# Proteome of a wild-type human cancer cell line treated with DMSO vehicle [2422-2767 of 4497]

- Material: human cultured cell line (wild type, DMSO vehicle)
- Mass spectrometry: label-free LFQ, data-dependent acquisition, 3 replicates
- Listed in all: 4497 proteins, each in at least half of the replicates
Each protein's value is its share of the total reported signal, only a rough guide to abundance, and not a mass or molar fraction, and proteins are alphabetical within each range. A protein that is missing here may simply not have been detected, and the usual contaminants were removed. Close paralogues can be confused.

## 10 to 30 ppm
Gene name	Description
AAR2	Protein AAR2 homolog
ABCD3	ATP-binding cassette sub-family D member 3
ACAP2	Arf-GAP with coiled-coil, ANK repeat and PH domain-containing protein 2
ACBD5	Acyl-CoA-binding domain-containing protein 5
ACOT13	Acyl-coenzyme A thioesterase 13
ACOT9	Acyl-coenzyme A thioesterase 9, mitochondrial
ACSF2	Medium-chain acyl-CoA ligase ACSF2, mitochondrial
ADD1	Alpha-adducin
AGFG1	Arf-GAP domain and FG repeat-containing protein 1
AGPAT5	1-acyl-sn-glycerol-3-phosphate acyltransferase epsilon
AIF1L	Allograft inflammatory factor 1-like
AKAP8L	A-kinase anchor protein 8-like
AKT2	RAC-beta serine/threonine-protein kinase
ALAD	Delta-aminolevulinic acid dehydratase
AMPD2	AMP deaminase 2
ANAPC7	Anaphase-promoting complex subunit 7
APIP	Methylthioribulose-1-phosphate dehydratase
ARFGAP1	ADP-ribosylation factor GTPase-activating protein 1
ARHGAP17	Rho GTPase-activating protein 17
ARHGAP35	Rho GTPase-activating protein 35
ARHGEF16	Rho guanine nucleotide exchange factor 16
ARL2	ADP-ribosylation factor-like protein 2
ARL8B	ADP-ribosylation factor-like protein 8B
ARMC6	Armadillo repeat-containing protein 6
ARMC9	LisH domain-containing protein ARMC9
ARPC1A	Actin-related protein 2/3 complex subunit 1A
ATAD1	Outer mitochondrial transmembrane helix translocase
ATL2	Atlastin-2
ATP13A1	Endoplasmic reticulum transmembrane helix translocase
ATP6AP1	V-type proton ATPase subunit S1
B2M	Beta-2-microglobulin
BABAM2	BRISC and BRCA1-A complex member 2
BCL2	Apoptosis regulator Bcl-2
BOLA1	BolA-like protein 1
BPTF	Nucleosome-remodeling factor subunit BPTF
BRCC3	Lys-63-specific deubiquitinase BRCC36
BRIP1	Fanconi anemia group J protein
C19orf53	Leydig cell tumor 10 kDa protein homolog
CCDC43	Coiled-coil domain-containing protein 43
CCDC86	Coiled-coil domain-containing protein 86
CDC42BPB	Serine/threonine-protein kinase MRCK beta
CDH1	Cadherin-1
CDK5	Cyclin-dependent kinase 5
CDYL	Chromodomain Y-like protein
CETN2	Centrin-2
CFAP20	Cilia- and flagella-associated protein 20
CFL2	Cofilin-2
CHCHD2/CHCHD2P9	Coiled-coil-helix-coiled-coil-helix domain-containing protein 2
CHCHD4	Mitochondrial intermembrane space import and assembly protein 40
CHD1	Chromodomain-helicase-DNA-binding protein 1
CHD8	Chromodomain-helicase-DNA-binding protein 8
CHMP2B	Charged multivesicular body protein 2b
CMBL	Carboxymethylenebutenolidase homolog
CNOT9	CCR4-NOT transcription complex subunit 9
COG3	Conserved oligomeric Golgi complex subunit 3
COG8	Conserved oligomeric Golgi complex subunit 8
COIL	Coilin
COMMD2	COMM domain-containing protein 2
COMMD3	COMM domain-containing protein 3
COMMD8	COMM domain-containing protein 8
COPS7B	COP9 signalosome complex subunit 7b
CORO1A	Coronin-1A
COX7C	Cytochrome c oxidase subunit 7C, mitochondrial
CPPED1	Serine/threonine-protein phosphatase CPPED1
CRLF3	Cytokine receptor-like factor 3
CROCC	Rootletin
CUL4B	Cullin-4B
CWF19L1	CWF19-like protein 1
CYBA	Cytochrome b-245 light chain
DBR1	Lariat debranching enzyme
DDB2	DNA damage-binding protein 2
DDI2	Protein DDI1 homolog 2
DDX19A	ATP-dependent RNA helicase DDX19A
DDX52	Probable ATP-dependent RNA helicase DDX52
DERA	Deoxyribose-phosphate aldolase
DHODH	Dihydroorotate dehydrogenase (quinone), mitochondrial
DHRS7B	Dehydrogenase/reductase SDR family member 7B
DHX8	ATP-dependent RNA helicase DHX8
DNAJC10	DnaJ homolog subfamily C member 10
DNAJC19	Mitochondrial import inner membrane translocase subunit TIM14
DOHH	Deoxyhypusine hydroxylase
DR1	Protein Dr1
DRG2	Developmentally-regulated GTP-binding protein 2
DUSP23	Dual specificity protein phosphatase 23
DUSP3	Dual specificity protein phosphatase 3
DYM	Dymeclin
ECI2	Enoyl-CoA delta isomerase 2
EIF4E2	Eukaryotic translation initiation factor 4E type 2
EMC3	ER membrane protein complex subunit 3
EMC7	Endoplasmic reticulum membrane protein complex subunit 7
EML2	Echinoderm microtubule-associated protein-like 2
EPM2AIP1	EPM2A-interacting protein 1
EXOC1	Exocyst complex component 1
EXOSC1	Exosome complex component CSL4
FAM83B	Protein FAM83B
FAM83H	Protein FAM83H
FANCD2	Fanconi anemia group D2 protein
FASTKD2	FAST kinase domain-containing protein 2, mitochondrial
FKBP15	FK506-binding protein 15
FKBP9	Peptidyl-prolyl cis-trans isomerase FKBP9
FLAD1	FAD synthase
FOXA1	Hepatocyte nuclear factor 3-alpha
GABPA	GA-binding protein alpha chain
GALM	Galactose mutarotase
GATAD2B	Transcriptional repressor p66-beta
GINS4	DNA replication complex GINS protein SLD5
GIT1	ARF GTPase-activating protein GIT1
GLTP	Glycolipid transfer protein
GMPPA	Mannose-1-phosphate guanylyltransferase regulatory subunit alpha
GMPPB	Mannose-1-phosphate guanylyltransferase catalytic subunit beta
GNA11	Guanine nucleotide-binding protein subunit alpha-11
GNG12	Guanine nucleotide-binding protein G(I)/G(S)/G(O) subunit gamma-12
GOLIM4	Golgi integral membrane protein 4
GREB1	Protein GREB1
GTF3C2	General transcription factor 3C polypeptide 2
HAGH	Hydroxyacylglutathione hydrolase, mitochondrial
HCCS	Holocytochrome c-type synthase
HDHD3	Haloacid dehalogenase-like hydrolase domain-containing protein 3
HGH1	Protein HGH1 homolog
HINT2	Adenosine 5'-monophosphoramidase HINT2
HSPA2	Heat shock-related 70 kDa protein 2
IFT27	Intraflagellar transport protein 27 homolog
ILK	Scaffold protein ILK
IMP3	U3 small nucleolar ribonucleoprotein protein IMP3
IMPA1	Inositol monophosphatase 1
IREB2	Iron-responsive element-binding protein 2
IRF3	Interferon regulatory factor 3
ITGAV	Integrin alpha-V
ITPR3	Inositol 1,4,5-trisphosphate-gated calcium channel ITPR3
KEAP1	Kelch-like ECH-associated protein 1
KIF23	Kinesin-like protein KIF23
KIF2C	Kinesin-like protein KIF2C
KRI1	Protein KRI1 homolog
LAMTOR2	Ragulator complex protein LAMTOR2
LAMTOR3	Ragulator complex protein LAMTOR3
LARP7	La-related protein 7
LCMT1	Leucine carboxyl methyltransferase 1
LEMD3	Inner nuclear membrane protein Man1
LIN7C	Protein lin-7 homolog C
LLPH	Protein LLP homolog
LPP	Lipoma-preferred partner
LSM12	Protein LSM12
MAGT1	Dolichyl-diphosphooligosaccharide--protein glycosyltransferase subunit MAGT1
MAIP1	m-AAA protease-interacting protein 1, mitochondrial
MARCHF5	E3 ubiquitin-protein ligase MARCHF5
MAZ	Myc-associated zinc finger protein
MBD3	Methyl-CpG-binding domain protein 3
MDN1	Midasin
MEAK7	MTOR-associated protein MEAK7
MED23	Mediator of RNA polymerase II transcription subunit 23
METTL1	tRNA (guanine-N(7)-)-methyltransferase
METTL3	N(6)-adenosine-methyltransferase catalytic subunit METTL3
MICALL2	MICAL-like protein 2
MLH1	DNA mismatch repair protein Mlh1
MLKL	Mixed lineage kinase domain-like protein
MMAB	Corrinoid adenosyltransferase MMAB
MPDU1	Mannose-P-dolichol utilization defect 1 protein
MPST	3-mercaptopyruvate sulfurtransferase
MRFAP1	MORF4 family-associated protein 1
MRGBP	MRG/MORF4L-binding protein
MRM3	rRNA methyltransferase 3, mitochondrial
MRPL21	Large ribosomal subunit protein bL21m
MRPL22	Large ribosomal subunit protein uL22m
MRPL24	Large ribosomal subunit protein uL24m
MRPL28	Large ribosomal subunit protein bL28m
MRPL48	Large ribosomal subunit protein mL48
MRPL49	Large ribosomal subunit protein mL49
MRPL53	Large ribosomal subunit protein mL53
MRPL54	Large ribosomal subunit protein mL54
MRPL58	Large ribosomal subunit protein mL62
MRPS12	Small ribosomal subunit protein uS12m
MRPS16	Small ribosomal subunit protein bS16m
MRPS18C	Small ribosomal subunit protein bS18m
MRPS26	Small ribosomal subunit protein mS26
MRPS28	Small ribosomal subunit protein bS1m
MRTFB	Myocardin-related transcription factor B
MTOR	Serine/threonine-protein kinase mTOR
MTR	Methionine synthase
MTX2	Metaxin-2
MYEF2	Myelin expression factor 2
MYL1/MYL3	Myosin light chain 1/3, skeletal muscle isoform
MYO1D	Unconventional myosin-Id
NADSYN1	Glutamine-dependent NAD(+) synthetase
NCAPG2	Condensin-2 complex subunit G2
NCSTN	Nicastrin
NDUFAF2	NADH dehydrogenase [ubiquinone] 1 alpha subcomplex assembly factor 2
NDUFB3	NADH dehydrogenase [ubiquinone] 1 beta subcomplex subunit 3
NDUFB4	NADH dehydrogenase [ubiquinone] 1 beta subcomplex subunit 4
NDUFB6	NADH dehydrogenase [ubiquinone] 1 beta subcomplex subunit 6
NDUFB7	NADH dehydrogenase [ubiquinone] 1 beta subcomplex subunit 7
NDUFC2/NDUFC2-KCTD14	NADH dehydrogenase [ubiquinone] 1 subunit C2
NDUFS4	NADH dehydrogenase [ubiquinone] iron-sulfur protein 4, mitochondrial
NDUFS7	NADH dehydrogenase [ubiquinone] iron-sulfur protein 7, mitochondrial
NELFE	Negative elongation factor E
NFIC	Nuclear factor 1 C-type
NFKB1	Nuclear factor NF-kappa-B p105 subunit
NFS1	Cysteine desulfurase
NHERF2	Na(+)/H(+) exchange regulatory cofactor NHE-RF2
NOB1	RNA-binding protein NOB1
NOP10	H/ACA ribonucleoprotein complex subunit 3
NOP9	Nucleolar protein 9
NT5C3A	Cytosolic 5'-nucleotidase 3A
NTPCR	Cancer-related nucleoside-triphosphatase
NUDCD3	NudC domain-containing protein 3
NUDT2	Bis(5'-nucleosyl)-tetraphosphatase [asymmetrical]
NUDT3	Diphosphoinositol polyphosphate phosphohydrolase 1
NUDT4/NUDT11/NUDT10	Diphosphoinositol polyphosphate phosphohydrolase 2
OCLN	Occludin
ORC3	Origin recognition complex subunit 3
OSTF1	Osteoclast-stimulating factor 1
PAAF1	Proteasomal ATPase-associated factor 1
PAM16	Mitochondrial import inner membrane translocase subunit TIM16
PAXX	Protein PAXX
PBRM1	Protein polybromo-1
PDHX	Pyruvate dehydrogenase protein X component, mitochondrial
PEA15	Astrocytic phosphoprotein PEA-15
PELO	Protein pelota homolog
PHAX	Phosphorylated adapter RNA export protein
PHF6	PHD finger protein 6
PIGT	GPI-anchor transamidase component PIGT
PITHD1	PITH domain-containing protein 1
PLD3	5'-3' exonuclease PLD3
PLPBP	Pyridoxal phosphate homeostasis protein
POF1B	Protein POF1B
POGZ	Pogo transposable element with ZNF domain
POLR1D	DNA-directed RNA polymerases I and III subunit RPAC2
POLR2G	DNA-directed RNA polymerase II subunit RPB7
POLR3C	DNA-directed RNA polymerase III subunit RPC3
PPFIA1	Liprin-alpha-1
PPHLN1	Periphilin-1
PPIE	Peptidyl-prolyl cis-trans isomerase E
PPIL3	Peptidyl-prolyl cis-trans isomerase-like 3
PPP1R10	Serine/threonine-protein phosphatase 1 regulatory subunit 10
PPP1R8	Nuclear inhibitor of protein phosphatase 1
PPP2R5C	Serine/threonine-protein phosphatase 2A 56 kDa regulatory subunit gamma isoform
PPP2R5E	Serine/threonine-protein phosphatase 2A 56 kDa regulatory subunit epsilon isoform
PPWD1	Peptidylprolyl isomerase domain and WD repeat-containing protein 1
PQBP1	Polyglutamine-binding protein 1
PRC1	Protein regulator of cytokinesis 1
PREPL	Prolyl endopeptidase-like
PRPSAP1	Phosphoribosyl pyrophosphate synthase-associated protein 1
PTP4A1	Protein tyrosine phosphatase type IVA 1
PTPN23	Tyrosine-protein phosphatase non-receptor type 23
PTPN6	Tyrosine-protein phosphatase non-receptor type 6
QSOX2	Sulfhydryl oxidase 2
QTRT1	Queuine tRNA-ribosyltransferase catalytic subunit 1
QTRT2	Queuine tRNA-ribosyltransferase accessory subunit 2
RAB11FIP1	Rab11 family-interacting protein 1
RAB25	Ras-related protein Rab-25
RAB3GAP1	Rab3 GTPase-activating protein catalytic subunit
RAB5B	Ras-related protein Rab-5B
RACGAP1	Rac GTPase-activating protein 1
RGS10	Regulator of G-protein signaling 10
RNASEH2A	Ribonuclease H2 subunit A
RNMT	mRNA cap guanine-N(7) methyltransferase
RPL26L1	Ribosomal protein uL24-like
RPS27L	Ribosomal protein eS27-like
RSU1	Ras suppressor protein 1
SAP30BP	SAP30-binding protein
SBNO1	Protein strawberry notch homolog 1
SCAMP2	Secretory carrier-associated membrane protein 2
SDAD1	Protein SDA1 homolog
SEC24A	Protein transport protein Sec24A
SETD3	Actin-histidine N-methyltransferase
SH3GLB1	Endophilin-B1
SH3GLB2	Endophilin-B2
SKIC3	Superkiller complex protein 3
SLC25A20	Mitochondrial carnitine/acylcarnitine carrier protein
SLC25A32	Solute carrier family 25 member 32
SLC27A2	Long-chain fatty acid transport protein 2
SLC38A2	Sodium-coupled neutral amino acid symporter 2
SMN1	Survival motor neuron protein
SMYD5	Protein-lysine N-trimethyltransferase SMYD5
SNX12	Sorting nexin-12
SP1	Transcription factor Sp1
SPIN1	Spindlin-1
SREK1	Splicing regulatory glutamine/lysine-rich protein 1
SRSF4	Serine/arginine-rich splicing factor 4
SSH3	Protein phosphatase Slingshot homolog 3
SSR3	Translocon-associated protein subunit gamma
STK26	Serine/threonine-protein kinase 26
STRN4	Striatin-4
STX16	Syntaxin-16
STX6	Syntaxin-6
SULT1A1/SULT1A2	Sulfotransferase 1A1
SUMF2	Inactive C-alpha-formylglycine-generating enzyme 2
SURF6	Surfeit locus protein 6
SYTL2	Synaptotagmin-like protein 2
TAF6	Transcription initiation factor TFIID subunit 6
TBC1D15	TBC1 domain family member 15
TELO2	Telomere length regulation protein TEL2 homolog
TFF1	Trefoil factor 1
THOC7	THO complex subunit 7
THYN1	Thymocyte nuclear protein 1
TIMM10	Mitochondrial import inner membrane translocase subunit Tim10
TIMM23/TIMM23B	Mitochondrial import inner membrane translocase subunit Tim23
TIMM8A	Mitochondrial import inner membrane translocase subunit Tim8 A
TIMM9	Mitochondrial import inner membrane translocase subunit Tim9
TJP1	Tight junction protein 1
TLE3	Transducin-like enhancer protein 3
TMED3	Transmembrane emp24 domain-containing protein 3
TMED4	Transmembrane emp24 domain-containing protein 4
TMEM14C	Transmembrane protein 14C
TMEM263	Transmembrane protein 263
TMEM70	Transmembrane protein 70, mitochondrial
TMT1A	Thiol S-methyltransferase TMT1A
TMX2	Thioredoxin-related transmembrane protein 2
TNFSF13B	Tumor necrosis factor ligand superfamily member 13B
TOMM20	Mitochondrial import receptor subunit TOM20 homolog
TOMM5	Mitochondrial import receptor subunit TOM5 homolog
TOR1AIP2	Torsin-1A-interacting protein 2
TPP2	Tripeptidyl-peptidase 2
TRAPPC2L	Trafficking protein particle complex subunit 2-like protein
TRIM24	Transcription intermediary factor 1-alpha
TRMT1	tRNA (guanine(26)-N(2))-dimethyltransferase
TRMT1L	tRNA (guanine(27)-N(2))-dimethyltransferase
TRPS1	Zinc finger transcription factor Trps1
TSG101	Tumor susceptibility gene 101 protein
TTC19	Tetratricopeptide repeat protein 19, mitochondrial
TUSC3	Dolichyl-diphosphooligosaccharide--protein glycosyltransferase subunit TUSC3
TXLNG	Gamma-taxilin
TXNRD2	Thioredoxin reductase 2, mitochondrial
UBA5	Ubiquitin-like modifier-activating enzyme 5
UBE2Q1	Ubiquitin-conjugating enzyme E2 Q1
UBE2S	Ubiquitin-conjugating enzyme E2 S
UBE2V2	Ubiquitin-conjugating enzyme E2 variant 2
UBL4A	Ubiquitin-like protein 4A
UBQLN2	Ubiquilin-2
URM1	Ubiquitin-related modifier 1
USP32	Ubiquitin carboxyl-terminal hydrolase 32
USP9X	Ubiquitin carboxyl-terminal hydrolase 9X
VAMP8	Vesicle-associated membrane protein 8
VAV2	Guanine nucleotide exchange factor VAV2
VMP1	Vacuole membrane protein 1
WASHC4	WASH complex subunit 4
WASHC5	WASH complex subunit 5
WDHD1	WD repeat and HMG-box DNA-binding protein 1
WDR46	WD repeat-containing protein 46
XXYLT1	Xyloside xylosyltransferase 1
YBX2	Y-box-binding protein 2
YES1	Tyrosine-protein kinase Yes
ZNF217	Zinc finger protein 217
ZNF622	Cytoplasmic 60S subunit biogenesis factor ZNF622
ZNF732/ZNF679/ZNF519/…	Zinc finger protein 732
ZNF845/ZNF813	Zinc finger protein 845
ZNG1A/ZNG1E/ZNG1C/…	Zinc-regulated GTPase metalloprotein activator 1A